Title: MTPAP (Mitochondrial poly(A) polymerase), Sus scrofa

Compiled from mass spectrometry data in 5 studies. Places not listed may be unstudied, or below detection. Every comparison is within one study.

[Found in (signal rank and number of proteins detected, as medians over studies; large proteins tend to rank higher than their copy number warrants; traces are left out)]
anterior pituitary cells | rank 1100 of 6400 (1 study)
oocytes | rank 920 of 1700 (1 study)
jejunum | rank 2000 of 3500 (1 study)
ileum | rank 2000 of 3300 (1 study)
duodenum | rank 2200 of 3500 (1 study)
right ventricle | rank 3100 of 5000 (1 study)
left ventricle | rank 3200 of 5000 (1 study)
left atrium | rank 3400 of 5200 (1 study)
right atrium | rank 3500 of 5200 (1 study)
pancreatic ductal organoids | rank 5000 of 8300 (1 study)